## Mitochondrial import inner membrane translocase subunit TIM50 (PF3D7_0726900) in Plasmodium falciparum

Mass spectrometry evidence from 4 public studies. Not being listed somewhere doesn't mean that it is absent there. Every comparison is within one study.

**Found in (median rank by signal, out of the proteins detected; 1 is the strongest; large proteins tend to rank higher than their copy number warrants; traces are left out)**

* cultured cells: #1100 of 3800 (2 studies, 1000 to 1200)
* gametocytes: #1200 of 4300 (1 study)
* stage V gametocytes: #890 of 2300 (1 study)
* asexual blood stage (Plasmodium falciparum with Homo sapiens): #3100 of 5900 (1 study)

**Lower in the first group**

* rapamycin-induced RBX1 knockout vs DMSO, harvested at 44 h — asexual blood-stage Plasmodium falciparum 3D7 RBX1-HA DiCre parasites — 1.5x (n=5)